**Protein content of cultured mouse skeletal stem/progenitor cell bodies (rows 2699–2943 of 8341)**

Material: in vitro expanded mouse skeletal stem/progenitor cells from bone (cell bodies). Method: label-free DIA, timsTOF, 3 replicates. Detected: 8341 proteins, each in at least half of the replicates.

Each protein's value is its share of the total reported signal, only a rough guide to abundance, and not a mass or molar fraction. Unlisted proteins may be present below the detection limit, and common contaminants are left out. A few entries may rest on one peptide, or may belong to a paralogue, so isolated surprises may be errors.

Symbol	Description	Abundance (ppm)
Cox17	Cytochrome c oxidase copper chaperone	44
Srrm2	Serine/arginine repetitive matrix protein 2	44
Pdcl3	Phosducin-like protein 3	44
Vps33b	Vacuolar protein sorting-associated protein 33B	44
Rock1	Rho-associated protein kinase 1	44
Aimp1	Aminoacyl tRNA synthase complex-interacting multifunctional protein 1	44
Mtch1	Mitochondrial carrier homolog 1	44
Mpi	Mannose-6-phosphate isomerase	44
Cpne2	Copine-2	44
Ndufab1	Acyl carrier protein, mitochondrial	44
Epdr1	Mammalian ependymin-related protein 1	44
Stard5	StAR-related lipid transfer protein 5	44
Commd3	COMM domain-containing protein 3	44
Papss1	Bifunctional 3'-phosphoadenosine 5'-phosphosulfate synthase 1	44
Oard1	ADP-ribose glycohydrolase OARD1	44
Nup160	Nuclear pore complex protein Nup160	44
Wipi1	WD repeat domain phosphoinositide-interacting protein 1	44
Dmxl2	DmX-like protein 2	44
Fkbp7	Peptidyl-prolyl cis-trans isomerase FKBP7	44
Nfrkb	Nuclear factor related to kappa-B-binding protein	44
Plcb3	1-phosphatidylinositol 4,5-bisphosphate phosphodiesterase beta-3	44
Dnajc19	Mitochondrial import inner membrane translocase subunit TIM14	44
Flot1	Flotillin-1	44
Q8C3W1	Uncharacterized protein C1orf198 homolog	44
Add1	Alpha-adducin	44
Frmd8	FERM domain-containing protein 8	44
Mustn1	Musculoskeletal embryonic nuclear protein 1	44
Cbx1	Chromobox protein homolog 1	44
Tbc1d17	TBC1 domain family member 17	44
Ccdc51	Mitochondrial potassium channel	44
Psmg1	Proteasome assembly chaperone 1	44
Cox6a1	Cytochrome c oxidase subunit 6A1, mitochondrial	44
Alg3	Dol-P-Man:Man(5)GlcNAc(2)-PP-Dol alpha-1,3-mannosyltransferase	44
Herc4	Probable E3 ubiquitin-protein ligase HERC4	44
Hypk	Huntingtin-interacting protein K	43
Zpr1	Zinc finger protein ZPR1	43
Gstm5	Glutathione S-transferase Mu 5	43
Ppp2ca	Serine/threonine-protein phosphatase 2A catalytic subunit alpha isoform	43
Wbp2	WW domain-binding protein 2	43
Srp14	Signal recognition particle 14 kDa protein	43
Scin	Scinderin	43
Enoph1	Enolase-phosphatase E1	43
Myl11	Myosin regulatory light chain 11	43
Ube4b	Ubiquitin conjugation factor E4 B	43
Psme3	Proteasome activator complex subunit 3	43
Tns1	Tensin-1	43
Alpl	Alkaline phosphatase, tissue-nonspecific isozyme	43
Hfe	Hereditary hemochromatosis protein homolog	43
Ptpn9	Tyrosine-protein phosphatase non-receptor type 9	43
Dtymk	Thymidylate kinase	43
Pes1	Pescadillo homolog	43
Cyp2s1	Cytochrome P450 2S1	43
Golph3	Golgi phosphoprotein 3	43
B4galnt1	Beta-1,4 N-acetylgalactosaminyltransferase 1	43
Psmg4	Proteasome assembly chaperone 4	43
Ube2g1	Ubiquitin-conjugating enzyme E2 G1	43
Strip1	Striatin-interacting protein 1	43
Kiaa2013	Uncharacterized protein KIAA2013	43
Stx5	Syntaxin-5	43
Pex11b	Peroxisomal membrane protein 11B	43
Mia2	Melanoma inhibitory activity protein 2	43
Apobec3	DNA dC->dU-editing enzyme APOBEC-3	43
Rap2c	Ras-related protein Rap-2c	43
Cnot3	CCR4-NOT transcription complex subunit 3	43
Thrap3	Thyroid hormone receptor-associated protein 3	43
Gar1	H/ACA ribonucleoprotein complex subunit 1	43
Cog1	Conserved oligomeric Golgi complex subunit 1	43
Sppl2a	Signal peptide peptidase-like 2A	43
Dera	Deoxyribose-phosphate aldolase	43
Stk38	Serine/threonine-protein kinase 38	43
Acp6	Lysophosphatidic acid phosphatase type 6	43
Cgn	Cingulin	43
Cherp	Calcium homeostasis endoplasmic reticulum protein	43
Calcoco2	Calcium-binding and coiled-coil domain-containing protein 2	43
Ubqln1	Ubiquilin-1	43
Nfyb	Nuclear transcription factor Y subunit beta	43
Nup62	Nuclear pore glycoprotein p62	43
Trim41	E3 ubiquitin-protein ligase TRIM41	43
Ndufb8	NADH dehydrogenase [ubiquinone] 1 beta subcomplex subunit 8, mitochondrial	43
Dnmt1	DNA (cytosine-5)-methyltransferase 1	43
Pcbd2	Pterin-4-alpha-carbinolamine dehydratase 2	42
Q6PIU9	Uncharacterized protein FLJ45252 homolog	42
Crip2	Cysteine-rich protein 2	42
Snx17	Sorting nexin-17	42
Scyl1	N-terminal kinase-like protein	42
Srrt	Serrate RNA effector molecule homolog	42
Pofut1	GDP-fucose protein O-fucosyltransferase 1	42
Exosc9	Exosome complex component RRP45	42
Snap47	Synaptosomal-associated protein 47	42
Dap	Death-associated protein 1	42
Sorbs1	Sorbin and SH3 domain-containing protein 1	42
Pde6d	Retinal rod rhodopsin-sensitive cGMP 3',5'-cyclic phosphodiesterase subunit delta	42
Sccpdh	Saccharopine dehydrogenase-like oxidoreductase	42
Gbe1	1,4-alpha-glucan-branching enzyme	42
Chst14	Carbohydrate sulfotransferase 14	42
Pcolce	Procollagen C-endopeptidase enhancer 1	42
Ampd2	AMP deaminase 2	42
Psmb8	Proteasome subunit beta type-8	42
Dbt	Lipoamide acyltransferase component of branched-chain alpha-keto acid dehydrogenase complex, mitochondrial	42
Itfg1	T-cell immunomodulatory protein	42
Susd2	Sushi domain-containing protein 2	42
Slc31a1	High affinity copper uptake protein 1	42
Znf512	Zinc finger protein 512	42
Myl10	Myosin regulatory light chain 10	42
Folr2	Folate receptor beta	42
Rab3c	Ras-related protein Rab-3C	42
Csnk2a2	Casein kinase II subunit alpha'	42
Tradd	Tumor necrosis factor receptor type 1-associated DEATH domain protein	42
Crocc	Rootletin	42
Pfn2	Profilin-2	41
Slc44a2	Choline transporter-like protein 2	41
Polr2g	DNA-directed RNA polymerase II subunit RPB7	41
Oplah	5-oxoprolinase	41
Ddx24	ATP-dependent RNA helicase DDX24	41
Prkca	Protein kinase C alpha type	41
Sart3	Spliceosome associated factor 3, U4/U6 recycling protein	41
Rbm3	RNA-binding protein 3	41
Rae1	mRNA export factor	41
Pycr2	Pyrroline-5-carboxylate reductase 2	41
Rad21	Double-strand-break repair protein rad21 homolog	41
Dcakd	Dephospho-CoA kinase domain-containing protein	41
Abcf3	ATP-binding cassette sub-family F member 3	41
Ddx18	ATP-dependent RNA helicase DDX18	41
Triap1	TP53-regulated inhibitor of apoptosis 1	41
Bid	BH3-interacting domain death agonist	41
Galnt1	Polypeptide N-acetylgalactosaminyltransferase 1	41
Aldh1l1	Cytosolic 10-formyltetrahydrofolate dehydrogenase	41
Spryd7	SPRY domain-containing protein 7	41
Plgrkt	Plasminogen receptor (KT)	41
Rab24	Ras-related protein Rab-24	41
Hsbp1	Heat shock factor-binding protein 1	41
Ado	2-aminoethanethiol dioxygenase	41
Sod1	Superoxide dismutase [Cu-Zn]	41
Mgat2	Alpha-1,6-mannosyl-glycoprotein 2-beta-N-acetylglucosaminyltransferase	41
Ube2i	SUMO-conjugating enzyme UBC9	41
Pdk1	[Pyruvate dehydrogenase (acetyl-transferring)] kinase isozyme 1, mitochondrial	41
Tbl2	Transducin beta-like protein 2	41
Mrpl13	Large ribosomal subunit protein uL13m	41
Enpp1	Ectonucleotide pyrophosphatase/phosphodiesterase family member 1	41
Cant1	Soluble calcium-activated nucleotidase 1	41
Stk26	Serine/threonine-protein kinase 26	41
Enpp4	Bis(5'-adenosyl)-triphosphatase enpp4	41
Smc3	Structural maintenance of chromosomes protein 3	41
Ston1	Stonin-1	41
Cdkn1a	Cyclin-dependent kinase inhibitor 1	41
Ppp3ca	Protein phosphatase 3 catalytic subunit alpha	41
Sntb1	Beta-1-syntrophin	41
H2ax	Histone H2AX	41
Atg3	Ubiquitin-like-conjugating enzyme ATG3	41
Ugt1a6	UDP-glucuronosyltransferase 1A6	41
Arl5a	ADP-ribosylation factor-like protein 5A	41
Etv6	Transcription factor ETV6	40
Appl2	DCC-interacting protein 13-beta	40
Mrpl49	Large ribosomal subunit protein mL49	40
Prkg1	cGMP-dependent protein kinase 1	40
Irak3	Interleukin-1 receptor-associated kinase 3	40
Tbc1d9b	TBC1 domain family member 9B	40
Lrrc32	Transforming growth factor beta activator LRRC32	40
Srm	Spermidine synthase	40
Lilrb4a	Leukocyte immunoglobulin-like receptor subfamily B member 4A	40
Cryl1	Lambda-crystallin homolog	40
Pirb	Paired immunoglobulin-like receptor B	40
Prrx1	Paired mesoderm homeobox protein 1	40
Nufip2	FMR1-interacting protein NUFIP2	40
Uevld	Ubiquitin-conjugating enzyme E2 variant 3	40
Eci3	Enoyl-CoA delta isomerase 3, peroxisomal	40
Rpl38	Large ribosomal subunit protein eL38	40
Saa3	Serum amyloid A-3 protein	40
Cln5	Bis(monoacylglycero)phosphate synthase CLN5	40
Irf3	Interferon regulatory factor 3	40
Prpf38a	Pre-mRNA-splicing factor 38A	40
Gmip	GEM-interacting protein	40
Insr	Insulin receptor	40
Pola1	DNA polymerase alpha catalytic subunit	40
Htt	Huntingtin	40
Nfam1	NFAT activation molecule 1	40
Slc30a5	Proton-coupled zinc antiporter SLC30A5	40
Cnot9	CCR4-NOT transcription complex subunit 9	40
Rnps1	RNA-binding protein with serine-rich domain 1	40
Xrn2	5'-3' exoribonuclease 2	40
Mrpl43	Large ribosomal subunit protein mL43	40
Emg1	Ribosomal RNA small subunit methyltransferase NEP1	40
Mcts2	Malignant T-cell-amplified sequence 2	40
Dtx3l	E3 ubiquitin-protein ligase DTX3L	40
Svil	Supervillin	40
Gmppa	Mannose-1-phosphate guanylyltransferase regulatory subunit alpha	40
Raver1	Ribonucleoprotein PTB-binding 1	40
Cpsf1	Cleavage and polyadenylation specificity factor subunit 1	40
Zc3hav1	Zinc finger CCCH-type antiviral protein 1	40
Dnajc15	DnaJ homolog subfamily C member 15	40
Mtr	Methionine synthase	40
Thoc6	THO complex subunit 6 homolog	40
Mcm4	DNA replication licensing factor MCM4	40
Tnfaip8l2	Tumor necrosis factor alpha-induced protein 8-like protein 2	39
Fcgrt	IgG receptor FcRn large subunit p51	39
Vps45	Vacuolar protein sorting-associated protein 45	39
Dohh	Deoxyhypusine hydroxylase	39
Ccz1	Vacuolar fusion protein CCZ1 homolog	39
Supt4h1a/Supt4h1b	Transcription elongation factor SPT4-A	39
Nbn	Nibrin	39
Armc1	Armadillo repeat-containing protein 1	39
Fen1	Flap endonuclease 1	39
Tmem63a	Mechanosensitive cation channel TMEM63A	39
Tfr2	Transferrin receptor protein 2	39
Trappc5	Trafficking protein particle complex subunit 5	39
Pigb	GPI alpha-1,2-mannosyltransferase 3	39
Eif4g3	Eukaryotic translation initiation factor 4 gamma 3	39
Washc4	WASH complex subunit 4	39
Ahcyl1	S-adenosylhomocysteine hydrolase-like protein 1	39
Stfa3	Stefin-3	39
Prpf40a	Pre-mRNA-processing factor 40 homolog A	39
Atp5if1	ATPase inhibitor, mitochondrial	39
Gne	Bifunctional UDP-N-acetylglucosamine 2-epimerase/N-acetylmannosamine kinase	39
Dnajc16	DnaJ homolog subfamily C member 16	39
Lamtor5	Ragulator complex protein LAMTOR5	39
Mavs	Mitochondrial antiviral-signaling protein	39
Dcaf7	DDB1- and CUL4-associated factor 7	39
Cul4a	Cullin-4A	39
Ppih	Peptidyl-prolyl cis-trans isomerase H	39
Creb1	Cyclic AMP-responsive element-binding protein 1	39
Rb1cc1	RB1-inducible coiled-coil protein 1	39
Ext2	Exostosin-2	39
Tiprl	TIP41-like protein	39
Ovca2	Esterase OVCA2	39
Dhodh	Dihydroorotate dehydrogenase (quinone), mitochondrial	39
Cd81	CD81 antigen	39
Vma21	Vacuolar ATPase assembly integral membrane protein Vma21	39
Snx27	Sorting nexin-27	39
Fyb1	FYN-binding protein 1	39
Slc4a7	Sodium bicarbonate cotransporter 3	39
Gtf2a1	Transcription initiation factor IIA subunit 1	39
Vma22	Vacuolar ATPase assembly protein VMA22	39
Pef1	Peflin	39
Entpd1	Ectonucleoside triphosphate diphosphohydrolase 1	39
Dctn5	Dynactin subunit 5	39
Rbbp5	Retinoblastoma-binding protein 5	39
Hcfc1	Host cell factor 1	38
Ncoa5	Nuclear receptor coactivator 5	38
Ric8a	Chaperone Ric-8A	38
Smpdl3b	Acid sphingomyelinase-like phosphodiesterase 3b	38
Zzef1	Zinc finger ZZ-type and EF-hand domain-containing protein 1	38
Clns1a	Methylosome subunit pICln	38
Cyth4	Cytohesin-4	38
Cyth1	Cytohesin-1	38
Rnf149	E3 ubiquitin-protein ligase RNF149	38